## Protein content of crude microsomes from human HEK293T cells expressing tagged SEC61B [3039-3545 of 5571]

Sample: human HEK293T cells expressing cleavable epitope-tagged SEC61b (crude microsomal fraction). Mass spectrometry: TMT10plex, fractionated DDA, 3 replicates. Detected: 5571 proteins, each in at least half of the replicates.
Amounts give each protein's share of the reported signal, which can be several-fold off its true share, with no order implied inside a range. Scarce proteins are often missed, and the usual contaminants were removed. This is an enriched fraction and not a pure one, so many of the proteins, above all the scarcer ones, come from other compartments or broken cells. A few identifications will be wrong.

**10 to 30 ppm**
AARS2 [Q5JTZ9]; known location: mitochondrion
ABCB10 [Q9NRK6]; known location: mitochondrion
ABL2 [P42684]; known location: cytoplasm and cytoskeleton
ABLIM1 [O14639]; known location: cytoplasm and cytoskeleton
ACBD3 [Q9H3P7]; known location: Golgi and mitochondrion
ACTN2 [P35609]; known location: cytoplasm and myofibril
ACTR10 [Q9NZ32]; known location: cytoplasm and cytoskeleton
ADAM9 [Q13443]; known location: cell membrane and secreted
ADARB1 [P78563]; known location: nucleus and nucleolus
ADCY3 [O60266]; known location: cell membrane and cytoplasm
ADCY6 [O43306]; known location: cell membrane and cell projection
ADD3 [Q9UEY8]; known location: cytoplasm and cytoskeleton
ADI1 [Q9BV57]; known location: cytoplasm and nucleus
AFG2B [Q9BVQ7]; known location: cytoplasm and cytoskeleton
AGGF1 [Q8N302]; known location: cytoplasm and secreted
AK1 [P00568]; known location: cytoplasm
AKAP11 [Q9UKA4]; known location: cytoplasm and cytoskeleton
ALDH1A3 [P47895]; known location: cytoplasm
ALDH5A1 [P51649]; known location: mitochondrion
ALG2 [Q9H553]; known location: endoplasmic reticulum
ALG9 [Q9H6U8]; known location: endoplasmic reticulum
ALKBH5 [Q6P6C2]; known location: nucleus
ALMS1 [Q8TCU4]; known location: cytoplasm and cytoskeleton
AMBRA1 [Q9C0C7]; known location: endoplasmic reticulum and cytoplasm
AMPD2 [Q01433]
ANKFY1 [Q9P2R3]; known location: cytoplasm and endosome membrane
ANKRD26 [Q9UPS8]
ANKS1A [Q92625]; known location: cytoplasm and cell projection
ANP32E [Q9BTT0]; known location: cytoplasm and nucleus
ANTXR1 [Q9H6X2]; known location: cell membrane and cell projection
AP3M1 [Q9Y2T2]; known location: Golgi and cytoplasmic vesicle membrane
ARAP1 [Q96P48]; known location: cytoplasm and Golgi
ARHGAP17 [Q68EM7]; known location: membrane and cytoplasm
ARHGAP21 [Q5T5U3]; known location: Golgi and cell junction
ARID4B [Q4LE39]; known location: nucleus and cytoplasm
ARL8B [Q9NVJ2]; known location: late endosome membrane and lysosome
ARPC5L [Q9BPX5]; known location: cytoplasm and cytoskeleton
ASPM [Q8IZT6]; known location: cytoplasm and cytoskeleton
ATAD5 [Q96QE3]; known location: nucleus
ATP5MG [O75964]; known location: mitochondrion
ATP9B [O43861]; known location: Golgi
BAX [Q07812]; known location: mitochondrion and cytoplasm
BBS2 [Q9BXC9]; known location: cell projection and cilium membrane
BBX [Q8WY36]; known location: nucleus
BCL2L12 [Q9HB09]
BMI1 [P35226]; known location: nucleus and cytoplasm
BORCS5 [Q969J3]; known location: lysosome
BRAF [P15056]; known location: nucleus and cytoplasm
BRAP [Q7Z569]; known location: cytoplasm
BTF3L4 [Q96K17]
BUD23 [O43709]; known location: nucleus and nucleoplasm
C1orf52 [Q8N6N3]
C1QBP [Q07021]; known location: mitochondrion and nucleus
C3orf38 [Q5JPI3]
CAB39 [Q9Y376]; known location: cytoplasm
CABIN1 [Q9Y6J0]; known location: nucleus
CARS1 [P49589]; known location: cytoplasm
CAST [P20810]
CBR3 [O75828]; known location: cytoplasm
CBX8 [Q9HC52]; known location: nucleus
CCDC25 [Q86WR0]; known location: cell membrane and endomembrane system
CCDC51 [Q96ER9]; known location: mitochondrion
CCNB1 [P14635]; known location: cytoplasm and nucleus
CCNH [P51946]; known location: nucleus
CCNYL1 [Q8N7R7]; known location: cell membrane
CD151 [P48509]; known location: cell membrane
CDC42EP1 [Q00587]; known location: endomembrane system and cytoplasm
CDK7 [P50613]; known location: nucleus and cytoplasm
CECR2 [Q9BXF3]; known location: nucleus
CEP128 [Q6ZU80]; known location: cytoplasm and cytoskeleton
CHAF1B [Q13112]; known location: nucleus and cytoplasm
CHAMP1 [Q96JM3]; known location: nucleus and chromosome
CHD1L [Q86WJ1]; known location: nucleus and chromosome
CHD9 [Q3L8U1]; known location: cytoplasm and nucleus
CHMP1A [Q9HD42]; known location: cytoplasm and endosome membrane
CHMP2B [Q9UQN3]; known location: cytoplasm and cytosol
CHPF2 [Q9P2E5]; known location: Golgi
CHTF18 [Q8WVB6]; known location: nucleus
CIZ1 [Q9ULV3]; known location: nucleus
CKAP2L [Q8IYA6]; known location: cytoplasm and cytoskeleton
CLCN7 [P51798]; known location: lysosome
CLIC1 [O00299]; known location: nucleus and cytoplasm
CLN5 [O75503]; known location: lysosome and membrane
CLPP [Q16740]; known location: mitochondrion
CNNM2 [Q9H8M5]; known location: cell membrane
COIL [P38432]; known location: nucleus and cajal body
COL14A1 [Q05707]; known location: secreted and extracellular space
COTL1 [Q14019]; known location: cytoplasm and cytoskeleton
COX6C [P09669]; known location: mitochondrion
CPOX [P36551]; known location: mitochondrion
CROCC [Q5TZA2]; known location: cytoplasm and cytoskeleton
CSNK1D [P48730]; known location: cytoplasm and nucleus
CSNK1G2 [P78368]; known location: cytoplasm and cell cortex
CTDSPL2 [Q05D32]
CWF19L2 [Q2TBE0]
CXorf38 [Q8TB03]
CYB5R1 [Q9UHQ9]; known location: membrane
CYB5R4 [Q7L1T6]; known location: endoplasmic reticulum
CYBA [P13498]; known location: cell membrane
CYBC1 [Q9BQA9]; known location: endoplasmic reticulum
CYP20A1 [Q6UW02]; known location: membrane
D2HGDH [Q8N465]; known location: mitochondrion
DAG1 [Q14118]; known location: secreted and extracellular space
DAZAP1 [Q96EP5]; known location: cytoplasm and nucleus
DCP2 [Q8IU60]; known location: cytoplasm and p-body
DCTN3 [O75935]; known location: cytoplasm and cytoskeleton
DDAH1 [O94760]
DESI2 [Q9BSY9]; known location: cytoplasm
DHX33 [Q9H6R0]; known location: nucleus and nucleolus
DLG1 [Q12959]; known location: cell membrane and basolateral cell membrane
DLG3 [Q92796]
DNAJA3 [Q96EY1]; known location: mitochondrion and cytoplasm
DNAJB2 [P25686]; known location: cytoplasm and nucleus
DNMT3A [Q9Y6K1]; known location: nucleus and chromosome
DNPEP [Q9ULA0]; known location: cytoplasm
DOCK4 [Q8N1I0]; known location: cell membrane and cell projection
DPH5 [Q9H2P9]
DRG2 [P55039]; known location: nucleus and cytoplasm
DTD1 [Q8TEA8]; known location: nucleus and cytoplasm
DUT [P33316]; known location: nucleus and mitochondrion
ECI1 [P42126]; known location: mitochondrion
EFL1 [Q7Z2Z2]
EGFR [P00533]; known location: cell membrane and endoplasmic reticulum
EHHADH [Q08426]; known location: peroxisome
EIF2B5 [Q13144]; known location: cytoplasm and cytosol
EIF2S2 [P20042]; known location: cytoplasm and cytosol
EIF3M [Q7L2H7]; known location: cytoplasm
ELMO2 [Q96JJ3]; known location: cytoplasm and cytosol
ELOC [Q15369]; known location: nucleus
EMC3 [Q9P0I2]; known location: endoplasmic reticulum
EML4 [Q9HC35]; known location: cytoplasm and cytoskeleton
ENTPD5 [O75356]; known location: endoplasmic reticulum and secreted
EOGT [Q5NDL2]; known location: endoplasmic reticulum
EPS15L1 [Q9UBC2]; known location: cell membrane and nucleus
ERC1 [Q8IUD2]; known location: cytoplasm and cytoskeleton
ERGIC2 [Q96RQ1]; known location: endoplasmic reticulum and Golgi
EXOC6B [Q9Y2D4]
EXOSC7 [Q15024]; known location: nucleus and nucleolus
FAM120B [Q96EK7]; known location: nucleus
FAM50A [Q14320]; known location: nucleus
FANCE [Q9HB96]; known location: nucleus
FBXL18 [Q96ME1]
FKBP15 [Q5T1M5]; known location: cytoplasm and cell projection
FKBP5 [Q13451]; known location: cytoplasm and nucleus
FLII [Q13045]; known location: nucleus and cytoplasm
FLVCR1 [Q9Y5Y0]; known location: cell membrane and mitochondrion
FNBP1L [Q5T0N5]; known location: cytoplasm and cytoskeleton
FRG1 [Q14331]; known location: nucleus and cajal body
FSTL1 [Q12841]; known location: secreted
GALNS [P34059]; known location: lysosome
GATAD2B [Q8WXI9]; known location: nucleus and chromosome
GCC1 [Q96CN9]; known location: cytoplasm and Golgi
GDE1 [Q9NZC3]; known location: cell membrane and cytoplasmic vesicle membrane
GGCT [O75223]
GINM1 [Q9NU53]; known location: membrane
GINS4 [Q9BRT9]; known location: nucleus and chromosome
GIPC1 [O14908]; known location: cytoplasm and membrane
GLIPR2 [Q9H4G4]; known location: Golgi
GLS [O94925]; known location: mitochondrion and cytoplasm
GNPTAB [Q3T906]; known location: Golgi
GOLPH3 [Q9H4A6]; known location: Golgi and mitochondrion
GPATCH11 [Q8N954]; known location: chromosome and centromere
GPC1 [P35052]; known location: cell membrane and endosome
GPC6 [Q9Y625]; known location: cell membrane and secreted
GPD1L [Q8N335]; known location: cytoplasm
GPN1 [Q9HCN4]; known location: cytoplasm and nucleus
GRAMD1A [Q96CP6]; known location: endoplasmic reticulum and cell membrane
GRK6 [P43250]; known location: membrane
GSTCD [Q8NEC7]; known location: cytoplasm
GSTK1 [Q9Y2Q3]; known location: peroxisome
GSTM2 [P28161]; known location: cytoplasm
GTF3C4 [Q9UKN8]; known location: nucleus
GUK1 [Q16774]; known location: photoreceptor inner segment and cytoplasm
HDAC6 [Q9UBN7]; known location: cytoplasm and cytoskeleton
HDDC2 [Q7Z4H3]
HEXB [P07686]; known location: lysosome and cytoplasmic vesicle
HINT1 [P49773]; known location: cytoplasm and nucleus
HIP1 [O00291]; known location: cytoplasm and nucleus
HIP1R [O75146]; known location: cytoplasm and perinuclear region
HLCS [P50747]; known location: cytoplasm and mitochondrion
HMBS [P08397]; known location: cytoplasm and cytosol
HMGB3 [O15347]; known location: nucleus and chromosome
HMGCR [P04035]; known location: endoplasmic reticulum and peroxisome
HMOX1 [P09601]; known location: endoplasmic reticulum
HOOK1 [Q9UJC3]; known location: cytoplasm and cytoskeleton
HSD17B7 [P56937]; known location: endoplasmic reticulum
HTATIP2 [Q9BUP3]; known location: cytoplasm
IFT46 [Q9NQC8]; known location: cytoplasm and cytoskeleton
IFT81 [Q8WYA0]; known location: cell projection and cilium
IGBP1 [P78318]; known location: cytoplasm
IL17RA [Q96F46]; known location: cell membrane and secreted
ILKAP [Q9H0C8]; known location: cytoplasm
INSR [P06213]; known location: cell membrane and late endosome
INTS1 [Q8N201]; known location: nucleus
INTS11 [Q5TA45]; known location: nucleus and cytoplasm
ISYNA1 [Q9NPH2]; known location: cytoplasm
ITGA1 [P56199]; known location: membrane
ITGAV [P06756]; known location: cell membrane and cell junction
ITPA [Q9BY32]; known location: cytoplasm
KAT14 [Q9H8E8]; known location: nucleus and cytoplasm
KAT6A [Q92794]; known location: nucleus and nucleolus
KAT6B [Q8WYB5]; known location: nucleus
KATNA1 [O75449]; known location: cytoplasm and midbody
KATNAL1 [Q9BW62]; known location: cytoplasm and cytoskeleton
KCT2 [Q8NC54]; known location: membrane
KIAA0586 [Q9BVV6]; known location: cytoplasm and cytoskeleton
KIAA1549 [Q9HCM3]; known location: membrane and cell projection
KIF17 [Q9P2E2]; known location: cytoplasm and cytoskeleton
KIF2C [Q99661]; known location: cytoplasm and cytoskeleton
KIF3A [Q9Y496]; known location: cytoplasm and cytoskeleton
KIFBP [Q96EK5]; known location: cytoplasm and cytoskeleton
KLHL26 [Q53HC5]
KMT2C [Q8NEZ4]; known location: nucleus
LASP1 [Q14847]; known location: cytoplasm and cell cortex
LAYN [Q6UX15]; known location: membrane
LCMT1 [Q9UIC8]
LCMT2 [O60294]
LENG8 [Q96PV6]
LIG1 [P18858]; known location: nucleus
LMBRD2 [Q68DH5]; known location: cell membrane
LMF2 [Q9BU23]; known location: endoplasmic reticulum
LRP6 [O75581]; known location: cell membrane and endoplasmic reticulum
LRRC41 [Q15345]
LSM11 [P83369]; known location: nucleus
LSM12 [Q3MHD2]; known location: cytoplasm
LSM14A [Q8ND56]; known location: cytoplasm and p-body
LSM8 [O95777]; known location: nucleus
LYSMD4 [Q5XG99]; known location: membrane
LZTFL1 [Q9NQ48]; known location: cytoplasm
MAN2A1 [Q16706]; known location: Golgi
MANF [P55145]; known location: secreted and endoplasmic reticulum
MAP7D3 [Q8IWC1]; known location: cytoplasm and cytoskeleton
MAPK3 [P27361]; known location: cytoplasm and nucleus
MARCHF5 [Q9NX47]; known location: mitochondrion and endoplasmic reticulum
MAT2B [Q9NZL9]
MCM9 [Q9NXL9]; known location: nucleus and chromosome
MCMBP [Q9BTE3]; known location: nucleus
MECR [Q9BV79]; known location: mitochondrion and cytoplasm
MED12L [Q86YW9]; known location: nucleus
MEPCE [Q7L2J0]; known location: nucleus
METTL14 [Q9HCE5]; known location: nucleus
METTL18 [O95568]; known location: cytoplasm and cytosol
METTL2A [Q96IZ6]; known location: cytoplasm
METTL2B [Q6P1Q9]; known location: cytoplasm
METTL3 [Q86U44]; known location: nucleus and cytoplasm
METTL5 [Q9NRN9]; known location: nucleus and presynapse
MFSD4B [Q5TF39]; known location: apical cell membrane
MFSD8 [Q8NHS3]; known location: endosome membrane and lysosome
MLF1 [P58340]; known location: cytoplasm and nucleus
MMAB [Q96EY8]; known location: mitochondrion
MORF4L1 [Q9UBU8]; known location: nucleus
MPST [P25325]; known location: cytoplasm and mitochondrion
MRFAP1 [Q9Y605]; known location: nucleus and cytoplasm
MRPL47 [Q9HD33]; known location: mitochondrion
MRPL49 [Q13405]; known location: mitochondrion
MRPS30 [Q9NP92]; known location: mitochondrion
MRPS35 [P82673]; known location: mitochondrion
MSTO1 [Q9BUK6]; known location: mitochondrion and cytoplasm
MTF2 [Q9Y483]; known location: nucleus
MYEF2 [Q9P2K5]; known location: nucleus
MYG1 [Q9HB07]; known location: nucleus and nucleoplasm
N4BP2 [Q86UW6]; known location: cytoplasm
NAA11 [Q9BSU3]; known location: cytoplasm and nucleus
NAAA [Q02083]; known location: lysosome and membrane
NAXE [Q8NCW5]; known location: mitochondrion and secreted
NCAPH2 [Q6IBW4]; known location: nucleus and chromosome
NCKIPSD [Q9NZQ3]; known location: nucleus
NCOR2 [Q9Y618]; known location: nucleus
NDRG3 [Q9UGV2]
NDUFAB1 [O14561]; known location: mitochondrion
NDUFS4 [O43181]; known location: mitochondrion
NECTIN3 [Q9NQS3]; known location: cell membrane and postsynaptic cell membrane
NEDD4 [P46934]; known location: cytoplasm and nucleus
NFU1 [Q9UMS0]; known location: mitochondrion and cytoplasm
NIPSNAP1 [Q9BPW8]; known location: mitochondrion
NIPSNAP2 [O75323]; known location: mitochondrion
NOSIP [Q9Y314]; known location: cytoplasm and nucleus
NTPCR [Q9BSD7]
NUDCD3 [Q8IVD9]
NUP58 [Q9BVL2]; known location: nucleus and nuclear pore complex
NUP85 [Q9BW27]; known location: nucleus and nuclear pore complex
OCLN [Q16625]; known location: cell membrane and cell junction
OGDH [Q02218]; known location: mitochondrion and nucleus
ORAI1 [Q96D31]; known location: cell membrane and basolateral cell membrane
OS9 [Q13438]; known location: endoplasmic reticulum
PAK2 [Q13177]; known location: cytoplasm and nucleus
PALM2AKAP2 [C9JA33]
PAPOLA [P51003]; known location: cytoplasm and nucleus
PARD3 [Q8TEW0]; known location: cytoplasm and endomembrane system
PATZ1 [Q9HBE1]; known location: nucleus
PBX1 [P40424]; known location: nucleus
PCCA [P05165]; known location: mitochondrion
PCYT1B [Q9Y5K3]; known location: cytoplasm and endoplasmic reticulum
PDCD10 [Q9BUL8]; known location: cytoplasm and Golgi
PDXK [O00764]; known location: cytoplasm and cytosol
PEX13 [Q92968]; known location: peroxisome
PFDN5 [Q99471]; known location: nucleus and cytoplasm
PGLS [O95336]; known location: cytoplasm
PGM2 [Q96G03]; known location: cytoplasm and cytosol
PHACTR2 [O75167]; known location: membrane
PHKB [Q93100]; known location: cell membrane
PHKG2 [P15735]
PI4KA [P42356]; known location: cytoplasm and cell membrane
PIK3R3 [Q92569]
PJA1 [Q8NG27]
PKP2 [Q99959]; known location: nucleus and cell junction
PLCB1 [Q9NQ66]; known location: nucleus and cytoplasm
PMM2 [O15305]; known location: cytoplasm
PNISR [Q8TF01]; known location: nucleus
POC5 [Q8NA72]; known location: cytoplasm and cytoskeleton
PODXL [O00592]; known location: apical cell membrane and cell projection
POLD3 [Q15054]; known location: cytoplasm and nucleus
POLE3 [Q9NRF9]; known location: nucleus
POLR1D [P0DPB6]; known location: nucleus and nucleolus
POLR2E [P19388]; known location: nucleus and nucleolus
POLR3E [Q9NVU0]; known location: nucleus
POM121 [Q96HA1]; known location: nucleus and nuclear pore complex
PPIP5K2 [O43314]; known location: cytoplasm and cytosol
PPM1B [O75688]; known location: cytoplasm and cytosol
PPP1R12B [O60237]; known location: cytoplasm and cytoskeleton
PPP1R9A [Q9ULJ8]; known location: cytoplasm and cytoskeleton
PPP2R2D [Q66LE6]; known location: cytoplasm
PPP3CA [Q08209]; known location: cytoplasm and cell membrane
PPP4R3A [Q6IN85]; known location: cytoplasm and cytoskeleton
PRAF2 [O60831]; known location: endosome membrane
PRDM15 [P57071]; known location: nucleus
PRDX5 [P30044]; known location: mitochondrion and cytoplasm
PREPL [Q4J6C6]; known location: cytoplasm and cytosol
PRKAR2B [P31323]; known location: cytoplasm and cell membrane
PRKCA [P17252]; known location: cytoplasm and cell membrane
PRKRIP1 [Q9H875]; known location: nucleus and nucleolus
PRMT3 [O60678]; known location: cytoplasm and cytosol
PRR11 [Q96HE9]; known location: cytoplasm and nucleus
PSME2 [Q9UL46]
PTCD1 [O75127]; known location: mitochondrion
PTMS [P20962]
PTPRK [Q15262]; known location: cell junction and adherens junction
PWWP2A [Q96N64]; known location: nucleus
PYCR2 [Q96C36]; known location: cytoplasm and mitochondrion
PYCR3 [Q53H96]; known location: cytoplasm
QNG1 [Q5T6V5]
RAB11FIP2 [Q7L804]; known location: cell projection and phagocytic cup
RAC3 [P60763]; known location: cytoplasm and endomembrane system
RAE1 [P78406]; known location: cytoplasm and nucleus
RAF1 [P04049]; known location: cytoplasm and cell membrane
RALB [P11234]; known location: cell membrane and midbody
RANBP3 [Q9H6Z4]; known location: cytoplasm and nucleus
RAPH1 [Q70E73]; known location: cell membrane and cell projection
RB1 [P06400]; known location: nucleus and cytoplasm
RBM27 [Q9P2N5]; known location: cytoplasm and nucleus
RCL1 [Q9Y2P8]; known location: nucleus and nucleolus
RDH10 [Q8IZV5]; known location: microsome membrane and endoplasmic reticulum
REEP2 [Q9BRK0]; known location: membrane
RELCH [Q9P260]; known location: recycling endosome and Golgi
RETREG3 [Q86VR2]; known location: endoplasmic reticulum
REXO1 [Q8N1G1]; known location: nucleus
RFC4 [P35249]; known location: nucleus
RHOG [P84095]; known location: cell membrane
RIOK1 [Q9BRS2]; known location: cytoplasm and cytosol
RIOK2 [Q9BVS4]; known location: cytoplasm
RNF138 [Q8WVD3]; known location: chromosome
RNF185 [Q96GF1]; known location: mitochondrion and endoplasmic reticulum
RNF214 [Q8ND24]
RNH1 [P13489]; known location: cytoplasm and nucleus
RPRD1B [Q9NQG5]; known location: nucleus
RPS19BP1 [Q86WX3]; known location: nucleus and nucleolus
SACS [Q9NZJ4]; known location: cytoplasm
SAP30BP [Q9UHR5]; known location: nucleus
SCARA3 [Q6AZY7]; known location: endoplasmic reticulum and Golgi
SCARF2 [Q96GP6]; known location: membrane
SCFD2 [Q8WU76]
SCML2 [Q9UQR0]; known location: nucleus
SEH1L [Q96EE3]; known location: chromosome and centromere
SESN2 [P58004]; known location: cytoplasm
SETDB1 [Q15047]; known location: nucleus and cytoplasm
SGPP1 [Q9BX95]; known location: endoplasmic reticulum and cell membrane
SH3GLB2 [Q9NR46]; known location: cytoplasm
SH3PXD2B [A1X283]; known location: cytoplasm and cell projection
SHQ1 [Q6PI26]; known location: cytoplasm and cytosol
SIL1 [Q9H173]; known location: endoplasmic reticulum
SIN3B [O75182]; known location: nucleus
SIPA1 [Q96FS4]; known location: nucleus and cytoplasm
SIPA1L1 [O43166]; known location: cytoplasm and cytoskeleton
SKIC8 [Q9GZS3]; known location: nucleus and cytoplasm
SLC12A7 [Q9Y666]; known location: cell membrane
SLC30A1 [Q9Y6M5]; known location: cell membrane and basolateral cell membrane
SLC41A1 [Q8IVJ1]; known location: cell membrane and basolateral cell membrane
SLC4A7 [Q9Y6M7]; known location: basolateral cell membrane and apical cell membrane
SLC7A1 [P30825]; known location: cell membrane
SLC7A6 [Q92536]; known location: cell membrane
SLU7 [O95391]; known location: nucleus and cytoplasm
SMARCB1 [Q12824]; known location: nucleus
SMN1 [Q16637]; known location: nucleus and gem
SMURF2 [Q9HAU4]; known location: nucleus and cytoplasm
SMYD3 [Q9H7B4]; known location: cytoplasm and nucleus
SNCA [P37840]; known location: cytoplasm and membrane
SNRK [Q9NRH2]; known location: nucleus
SNRPB [P14678]; known location: cytoplasm and cytosol
SNUPN [O95149]; known location: nucleus and cytoplasm
SNX8 [Q9Y5X2]; known location: early endosome membrane
SOX13 [Q9UN79]; known location: nucleus and cytoplasm
SOX9 [P48436]; known location: nucleus
SPOUT1 [Q5T280]; known location: cytoplasm and cytoskeleton
SRBD1 [Q8N5C6]
SREBF2 [Q12772]; known location: endoplasmic reticulum and Golgi
SREK1IP1 [Q8N9Q2]
SRRM1 [Q8IYB3]; known location: nucleus
STAG1 [Q8WVM7]; known location: nucleus and chromosome
STEEP1 [Q9H5V9]; known location: cytoplasm and endoplasmic reticulum
STRN4 [Q9NRL3]; known location: cytoplasm
SUZ12 [Q15022]; known location: nucleus
SYVN1 [Q86TM6]; known location: endoplasmic reticulum
TACC3 [Q9Y6A5]; known location: cytoplasm and cytoskeleton
TAF6L [Q9Y6J9]; known location: nucleus
TAP2 [Q03519]; known location: endoplasmic reticulum
TARBP2 [Q15633]; known location: cytoplasm and perinuclear region
TBC1D10B [Q4KMP7]; known location: cytoplasm and cell membrane
TBC1D15 [Q8TC07]; known location: cytoplasm
TBC1D4 [O60343]; known location: cytoplasm
TBCE [Q15813]; known location: cytoplasm and cytoskeleton
TENT4A [Q5XG87]; known location: cytoplasm and nucleus
TES [Q9UGI8]; known location: cytoplasm and cell junction
TFIP11 [Q9UBB9]; known location: cytoplasm and nucleus
THAP4 [Q8WY91]; known location: cytoplasm and nucleus
THOC1 [Q96FV9]; known location: nucleus and nucleoplasm
TIGAR [Q9NQ88]; known location: cytoplasm and nucleus
TIMMDC1 [Q9NPL8]; known location: mitochondrion
TLK1 [Q9UKI8]; known location: nucleus
TMEM115 [Q12893]; known location: Golgi
TMEM38B [Q9NVV0]; known location: endoplasmic reticulum
TMEM41B [Q5BJD5]; known location: endoplasmic reticulum and endomembrane system
TMEM9B [Q9NQ34]; known location: lysosome and early endosome membrane
TMTC2 [Q8N394]; known location: membrane and endoplasmic reticulum
TNRC18 [O15417]
TOMM34 [Q15785]; known location: cytoplasm and mitochondrion
TOMM40 [O96008]; known location: mitochondrion
TOMM5 [Q8N4H5]; known location: mitochondrion
TOP3B [O95985]
TRABD [Q9H4I3]
TRAF2 [Q12933]; known location: cytoplasm
TRAF7 [Q6Q0C0]; known location: cytoplasmic vesicle and cytoplasm
TRAPPC5 [Q8IUR0]; known location: Golgi and endoplasmic reticulum
TRDN [Q13061]; known location: cell membrane and sarcoplasmic reticulum membrane
TRIM2 [Q9C040]; known location: cytoplasm
TRIM25 [Q14258]; known location: cytoplasm and stress granule
TSC22D2 [O75157]
TSEN54 [Q7Z6J9]; known location: nucleus and nucleolus
TSPAN10 [Q9H1Z9]; known location: cell membrane
TSR3 [Q9UJK0]; known location: cytoplasm
TTC17 [Q96AE7]; known location: cytoplasm and cell membrane
TTC7A [Q9ULT0]; known location: cytoplasm and cell membrane
TTF2 [Q9UNY4]; known location: cytoplasm and nucleus
TTLL5 [Q6EMB2]; known location: cell projection and cilium
TTYH3 [Q9C0H2]; known location: cell membrane
TUBG1 [P23258]; known location: cytoplasm and cytoskeleton
TUBGCP3 [Q96CW5]; known location: cytoplasm and cytoskeleton
TUBGCP4 [Q9UGJ1]; known location: cytoplasm and cytoskeleton
TXLNG [Q9NUQ3]; known location: nucleus and cytoplasm
TXNDC17 [Q9BRA2]; known location: cytoplasm
UAP1L1 [Q3KQV9]
UBE2J1 [Q9Y385]; known location: endoplasmic reticulum
UBN2 [Q6ZU65]
UBXN1 [Q04323]; known location: cytoplasm
UBXN8 [O00124]; known location: endoplasmic reticulum
UCHL3 [P15374]; known location: cytoplasm
UGT8 [Q16880]; known location: membrane and endoplasmic reticulum
UQCRB [P14927]; known location: mitochondrion
UQCRQ [O14949]; known location: mitochondrion
URI1 [O94763]; known location: nucleus and cytoplasm
USP1 [O94782]; known location: nucleus
USP11 [P51784]; known location: nucleus and cytoplasm
USP16 [Q9Y5T5]; known location: nucleus and cytoplasm
USP20 [Q9Y2K6]; known location: cytoplasm and endoplasmic reticulum
USP36 [Q9P275]; known location: nucleus and nucleolus
VCAN [P13611]; known location: secreted and extracellular space
VPS33B [Q9H267]; known location: late endosome membrane and lysosome
VPS4A [Q9UN37]; known location: late endosome membrane and midbody
VPS4B [O75351]; known location: late endosome membrane
VPS72 [Q15906]; known location: nucleus
VTI1B [Q9UEU0]; known location: early endosome membrane and late endosome membrane
VWA8 [A3KMH1]; known location: mitochondrion and peroxisome
WASHC4 [Q2M389]; known location: early endosome
WDCP [Q9H6R7]
WDR26 [Q9H7D7]; known location: cytoplasm and nucleus
WDR62 [O43379]; known location: nucleus and cytoplasm
WDR70 [Q9NW82]
WDR77 [Q9BQA1]; known location: nucleus and cytoplasm
WDR83 [Q9BRX9]; known location: cytoplasm and lysosome
XPNPEP1 [Q9NQW7]; known location: cytoplasm and cytosol
XPO7 [Q9UIA9]; known location: cytoplasm and nucleus
XRCC1 [P18887]; known location: nucleus and chromosome
XRCC4 [Q13426]; known location: nucleus and chromosome
YJU2B [P13994]; known location: nucleus
YY1 [P25490]; known location: nucleus
ZC3H13 [Q5T200]; known location: nucleus and nucleoplasm
ZC3H3 [Q8IXZ2]; known location: nucleus
ZC3H7A [Q8IWR0]; known location: nucleus
ZCCHC17 [Q9NP64]; known location: nucleus and nucleolus
ZDBF2 [Q9HCK1]
ZFYVE26 [Q68DK2]; known location: cytoplasm and cytoskeleton
ZFYVE27 [Q5T4F4]; known location: recycling endosome membrane and endoplasmic reticulum
ZGPAT [Q8N5A5]; known location: nucleus
ZNF275 [Q9NSD4]; known location: nucleus
ZNF280C [Q8ND82]; known location: nucleus
ZNF346 [Q9UL40]; known location: nucleus and nucleolus
ZNF354B [Q96LW1]; known location: nucleus
ZNFX1 [Q9P2E3]; known location: mitochondrion and cytoplasm